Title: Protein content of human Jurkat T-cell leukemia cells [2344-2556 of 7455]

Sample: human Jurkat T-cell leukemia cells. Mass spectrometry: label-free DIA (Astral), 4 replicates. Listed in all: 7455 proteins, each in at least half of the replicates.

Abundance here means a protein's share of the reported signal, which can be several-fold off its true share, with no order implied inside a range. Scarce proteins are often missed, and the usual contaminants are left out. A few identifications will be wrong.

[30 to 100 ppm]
Aladin (AAAS); Alpha- and gamma-adaptin-binding protein p34 (AAGAB); Malonate--CoA ligase ACSF3, mitochondrial (ACSF3); Adipose-secreted signaling protein (ADISSP); Activity-dependent neuroprotector homeobox protein (ADNP); ADP-dependent glucokinase (ADPGK); ATPase family gene 2 protein homolog A (AFG2A); Arf-GAP domain and FG repeat-containing protein 1 (AGFG1); Delta-1-pyrroline-5-carboxylate dehydrogenase, mitochondrial (ALDH4A1); Methylmalonate-semialdehyde/malonate-semialdehyde dehydrogenase [acylating], mitochondrial (ALDH6A1); Ankyrin repeat and MYND domain-containing protein 2 (ANKMY2).
Methylthioribulose-1-phosphate dehydratase (APIP); ADP-ribosylation factor GTPase-activating protein 2 (ARFGAP2); ADP-ribosylation factor-like protein 8A (ARL8A); Actin-related protein 2/3 complex subunit 1A (ARPC1A); Beta-arrestin-2 (ARRB2); Activating signal cointegrator 1 complex subunit 3 (ASCC3); Endoplasmic reticulum transmembrane helix translocase (ATP13A1); ATP synthase F(0) complex subunit k, mitochondrial (ATP5MK); V-type proton ATPase subunit S1 (ATP6AP1); Transcriptional regulator ATRX (ATRX); 2-oxoisovalerate dehydrogenase subunit alpha, mitochondrial (BCKDHA).
RecQ-like DNA helicase BLM (BLM); Biogenesis of lysosome-related organelles complex 1 subunit 5 (BLOC1S5); Vesicle transport protein SEC20 (BNIP1); Golgi-resident adenosine 3',5'-bisphosphate 3'-phosphatase (BPNT2); Calcium/calmodulin-dependent protein kinase type II subunit gamma (CAMK2G); Thyroid transcription factor 1-associated protein 26 (CCDC59); Cyclin-dependent kinase 7 (CDK7); Cyclin-dependent kinase 9 (CDK9); Ceramide synthase 2 (CERS2); Charged multivesicular body protein 2b (CHMP2B); Protein canopy homolog 3 (CNPY3).
COMM domain-containing protein 2 (COMMD2); Cytochrome c oxidase assembly protein COX20, mitochondrial (COX20); Cytochrome c oxidase subunit 7A2, mitochondrial (COX7A2); EF-hand calcium-binding domain-containing protein 4B (CRACR2A); RNA polymerase II subunit A C-terminal domain phosphatase (CTDP1); Dipeptidyl peptidase 1 (CTSC); Cullin-4B (CUL4B); Transmembrane reductase CYB561D2 (CYB561D2); Lipoamide acyltransferase component of branched-chain alpha-keto acid dehydrogenase complex, mitochondrial (DBT); DDB1- and CUL4-associated factor 13 (DCAF13); Deoxycytidylate deaminase (DCTD).
Putative hydrolase DDAH2 (DDAH2); Dehydrogenase/reductase SDR family member 4 (DHRS4); Dynein axonemal assembly factor 10 (DNAAF10); Dynamin-1-like protein (DNM1L); Dolichyldiphosphatase 1 (DOLPP1); Probable RNA-binding protein EIF1AD (EIF1AD); Elongator complex protein 3 (ELP3); ER membrane protein complex subunit 10 (EMC10); ER membrane protein complex subunit 2 (EMC2); Epidermal growth factor receptor substrate 15-like 1 (EPS15L1); 3'-5' exoribonuclease 1 (ERI1).
Exocyst complex component 6B (EXOC6B); Protein FAM136A (FAM136A); Protein FAM76A (FAM76A); Protein FAM98A (FAM98A); FAST kinase domain-containing protein 2, mitochondrial (FASTKD2); rRNA-processing protein FCF1 homolog (FCF1); Ketosamine-3-kinase (FN3KRP); FUN14 domain-containing protein 2 (FUNDC2); Lysosomal alpha-glucosidase (GAA); Large ribosomal subunit protein mL64 (GADD45GIP1); Polypeptide N-acetylgalactosaminyltransferase 11 (GALNT11).
Glutamyl-tRNA(Gln) amidotransferase subunit B, mitochondrial (GATB); Glutaryl-CoA dehydrogenase, mitochondrial (GCDH); GRB10-interacting GYF protein 2 (GIGYF2); DNA replication complex GINS protein PSF3 (GINS3); Guanine nucleotide-binding protein subunit alpha-13 (GNA13); Guanine nucleotide-binding protein G(q) subunit alpha (GNAQ); Nucleolar GTP-binding protein 2 (GNL2); Golgi SNAP receptor complex member 2 (GOSR2); Glycerol-3-phosphate dehydrogenase 1-like protein (GPD1L); Glycogen synthase kinase-3 beta (GSK3B); Transcription initiation factor IIB (GTF2B).
HAUS augmin-like complex subunit 7 (HAUS7); 5'-deoxynucleotidase HDDC2 (HDDC2); Heme-binding protein 2 (HEBP2); Beta-hexosaminidase subunit alpha (HEXA); HLA class I histocompatibility antigen, C alpha chain (HLA-C); Heterogeneous nuclear ribonucleoprotein H2 (HNRNPH2); GTPase HRas (HRAS); Intercellular adhesion molecule 3 (ICAM3); U3 small nucleolar ribonucleoprotein protein IMP3 (IMP3); Integrator complex subunit 3 (INTS3); Lysine-specific demethylase 2A (KDM2A).
KH domain-containing, RNA-binding, signal transduction-associated protein 3 (KHDRBS3); Importin subunit alpha-5 (KPNA1); Serine beta-lactamase-like protein LACTB, mitochondrial (LACTB); LEM domain-containing protein 2 (LEMD2); Lysophosphatidylcholine acyltransferase 1 (LPCAT1); U6 snRNA-associated Sm-like protein LSm1 (LSM1); ADP-ribose glycohydrolase MACROD1 (MACROD1); Dual specificity mitogen-activated protein kinase kinase 4 (MAP2K4); Mitogen-activated protein kinase kinase kinase kinase 2 (MAP4K2); Mitogen-activated protein kinase kinase kinase kinase 4 (MAP4K4); E3 ubiquitin-protein ligase MARCHF5 (MARCHF5).
Protein MIX23 (MIX23); MMS19 nucleotide excision repair protein homolog (MMS19); CDK-activating kinase assembly factor MAT1 (MNAT1); MOB-like protein phocein (MOB4); rRNA methyltransferase 3, mitochondrial (MRM3); Large ribosomal subunit protein uL3m (MRPL3); Large ribosomal subunit protein mL37 (MRPL37); Large ribosomal subunit protein mL45 (MRPL45); Large ribosomal subunit protein uL29m (MRPL47); Large ribosomal subunit protein mL55 (MRPL55); Small ribosomal subunit protein uS15m (MRPS15).
Small ribosomal subunit protein uS5m (MRPS5); Metaxin-2 (MTX2); Myosin-14 (MYH14); Unconventional myosin-Ic (MYO1C); NEDD4-binding protein 1 (N4BP1); Putative nascent polypeptide-associated complex subunit alpha-like protein (NACA4P); Gamma-soluble NSF attachment protein (NAPG); Nuclear autoantigenic sperm protein (NASP); NADH dehydrogenase [ubiquinone] 1 beta subcomplex subunit 4 (NDUFB4); Serine/threonine-protein kinase Nek9 (NEK9); N-myc-interactor (NMI).
Nucleolar MIF4G domain-containing protein 1 (NOM1); Nuclear receptor-binding protein (NRBP1); Cytosolic purine 5'-nucleotidase (NT5C2); Nuclear ubiquitous casein and cyclin-dependent kinase substrate 1 (NUCKS1); Nuclear pore complex protein Nup214 (NUP214); 2-oxoglutarate dehydrogenase complex component E1 (OGDH); Opioid growth factor receptor (OGFR); Pre-mRNA cleavage complex 2 protein Pcf11 (PCF11); Prenylcysteine oxidase 1-like (PCYOX1L); Programmed cell death protein 2-like (PDCD2L); Pyruvate dehydrogenase protein X component, mitochondrial (PDHX).
[Pyruvate dehydrogenase [acetyl-transferring]]-phosphatase 1, mitochondrial (PDP1); Peflin (PEF1); 6-phosphogluconolactonase (PGLS); PIH1 domain-containing protein 1 (PIH1D1); Phosphatidylinositol 4,5-bisphosphate 3-kinase catalytic subunit delta isoform (PIK3CD); Presequence protease, mitochondrial (PITRM1); 1-phosphatidylinositol 4,5-bisphosphate phosphodiesterase eta-1 (PLCH1); Mitochondrial cardiolipin hydrolase (PLD6); DNA-directed RNA polymerases I and III subunit RPAC2 (POLR1D); Peptidyl-prolyl cis-trans isomerase E (PPIE); Serine/threonine-protein phosphatase 1 regulatory subunit 10 (PPP1R10).
E3 ubiquitin-protein ligase PPP1R11 (PPP1R11); Protein phosphatase 1 regulatory subunit 12A (PPP1R12A); DNA primase small subunit (PRIM1); Pre-mRNA-splicing factor 38A (PRPF38A); Protein PRRC2C (PRRC2C); Queuosine 5'-phosphate N-glycosylase/hydrolase (QNG1); Geranylgeranyl transferase type-2 subunit alpha (RABGGTA); Geranylgeranyl transferase type-2 subunit beta (RABGGTB); RNA-binding protein 15 (RBM15); RNA 3'-terminal phosphate cyclase-like protein (RCL1); CapZ-interacting protein (RCSD1).
Protein RER1 (RER1); Riboflavin kinase (RFK); Rho-related GTP-binding protein RhoC (RHOC); Ribonuclease P protein subunit p40 (RPP40); Ribosomal protein S6 kinase alpha-3 (RPS6KA3); Ras-related GTP-binding protein B (RRAGB/RRAGA); Ras suppressor protein 1 (RSU1); SAP30-binding protein (SAP30BP); Saccharopine dehydrogenase-like oxidoreductase (SCCPDH); Retinoid-inducible serine carboxypeptidase (SCPEP1); Protein transport protein Sec23A (SEC23A).
Endophilin-A2 (SH3GL1); Solute carrier family 2, facilitated glucose transporter member 1 (SLC2A1); Solute carrier family 35 member F6 (SLC35F6); STE20-like serine/threonine-protein kinase (SLK); Ribosome biogenesis protein SLX9 homolog (SLX9); Structural maintenance of chromosomes flexible hinge domain-containing protein 1 (SMCHD1); Serine/threonine-protein kinase SMG1 (SMG1); Sperm-associated antigen 5 (SPAG5); STAM-binding protein (STAMBP); Signal transducer and activator of transcription 6 (STAT6); Serine/threonine-protein kinase 24 (STK24).
Syntaxin-12 (STX12); Transcription elongation factor SPT4 (SUPT4H1); Synapse-associated protein 1 (SYAP1); SUZ RNA-binding domain-containing (SZRD1); Translational activator of cytochrome c oxidase 1 (TACO1); Transcription factor 12 (TCF12); Ribosome quality control complex subunit TCF25 (TCF25); Transcription factor E2-alpha (TCF3); Mitochondrial import inner membrane translocase subunit Tim17-B (TIMM17B); Transducin-like enhancer protein 3 (TLE3); Transmembrane 9 superfamily member 4 (TM9SF4).
Transmembrane emp24 domain-containing protein 1 (TMED1); Transmembrane protein 214 (TMEM214); Thioredoxin-related transmembrane protein 2 (TMX2); Target of EGR1 protein 1 (TOE1); Thymocyte selection-associated high mobility group box protein TOX (TOX); Trafficking protein particle complex subunit 2-like protein (TRAPPC2L); E3 ubiquitin-protein ligase TRIP12 (TRIP12); tRNA (guanine(26)-N(2))-dimethyltransferase (TRMT1); Pseudouridylate synthase TRUB1 (TRUB1); Transcription termination factor 2 (TTF2); Gamma-taxilin (TXLNG).
Ubiquitin-associated protein 2 (UBAP2); Ubiquitin conjugation factor E4 A (UBE4A); UBX domain-containing protein 7 (UBXN7); Cytochrome b-c1 complex subunit 6, mitochondrial (UQCRH); Nucleolar pre-ribosomal-associated protein 1 (URB1); Unhealthy ribosome biogenesis protein 2 homolog (URB2); Unconventional prefoldin RPB5 interactor 1 (URI1); Vesicle-associated membrane protein 3 (VAMP3/VAMP2); Vesicle-associated membrane protein 7 (VAMP7); WD repeat-containing protein 55 (WDR55); WD repeat-containing protein 74 (WDR74).
WD repeat-containing protein 75 (WDR75); Exportin-7 (XPO7); Protein YIF1B (YIF1B); Zinc finger and BTB domain-containing protein 11 (ZBTB11).